Bacillus subtilis yqgC sodA double deletion mutant: cellular metabolites with and without manganese exposure

SodA is the manganese-dependent superoxide dismutase of Bacillus subtilis, and yqgC lies in the same operon. Deleting both genes makes cells hypersensitive to excess manganese. Here the double mutant was grown in LB to early exponential phase and exposed to 0.15 mM MnCl2 for 60 minutes, or left untreated. Polar metabolites were then extracted in acetonitrile, methanol and water and measured by HILIC LC-MS in positive mode. The study proposes that manganese poisons cells by mismetalating magnesium-dependent, chorismate-using enzymes of menaquinone, siderophore and tryptophan synthesis.

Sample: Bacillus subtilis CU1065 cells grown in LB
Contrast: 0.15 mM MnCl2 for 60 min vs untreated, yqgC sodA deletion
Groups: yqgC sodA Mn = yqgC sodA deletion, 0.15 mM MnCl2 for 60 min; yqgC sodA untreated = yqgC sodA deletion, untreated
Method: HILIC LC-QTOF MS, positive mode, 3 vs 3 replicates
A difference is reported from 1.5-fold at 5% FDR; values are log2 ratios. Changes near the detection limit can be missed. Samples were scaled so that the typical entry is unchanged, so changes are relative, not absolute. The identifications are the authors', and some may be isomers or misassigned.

Of 64 compounds compared, 18 were higher and 21 lower in “yqgC sodA Mn” than in “yqgC sodA untreated”.

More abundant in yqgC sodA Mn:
N-Formylmethionine; +8.2
Glyceraldehyde 3-phosphate or Dihydroxyacetone phosphate; +4.2
Fucose 1-phosphate; +3.5
Citrulline; +2.8
N-Acetylglucosamine; +2.8
Acetylornithine; +2.8
Ribose 5-phosphate; +2.5
N6-Acetyllysine; +1.9
Guanosine; +1.7
GABA; +1.5
Erythrose 4-phosphate; +1.3
N-Acetylglutamate 5-semialdehyde; +1.2
Galactosylglycerol; +1.1
2,6-Diaminopimelic acid; +1.1
Ornithine; +1.1
N-Acetylglucosamine phosphate; +0.9
Adenine; +0.7
5'-Methylthioadenosine; +0.7

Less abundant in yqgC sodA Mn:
NAD+; -4.5
4'-Phosphopantothenic acid; -2.1
Dimethylmalic acid; -2.1
Valine; -2.1
Saccharopine; -1.9
Glutathione disulfide; -1.8
Aspartic acid; -1.8
Arginine; -1.7
Methionine; -1.6
Imidazole acetaldehyde; -1.5
dGTP; -1.4
Glucosamine 6-phosphate; -1.4
Leucine; -1.3
O-Acetylhomoserine; -1.3
ATP; -1.3
Methionine sulfoxide; -1.2
Guanine; -1.2
Glutathione; -1.2
Phenylalanine; -1.1
Anthranilic acid; -0.9
N-Formylkynurenine; -0.7

Arginine-pathway intermediates (acetylornithine, N-acetylglutamate semialdehyde, ornithine, citrulline) rise while arginine itself falls, which points to a block at the last steps of arginine synthesis. Sugar phosphates such as triose phosphate, ribose 5-phosphate and erythrose 4-phosphate go up, while NAD+, ATP and several amino acids go down. Compound names were assigned mainly by mass and retention, so some identities, especially those of the largest changes, are tentative.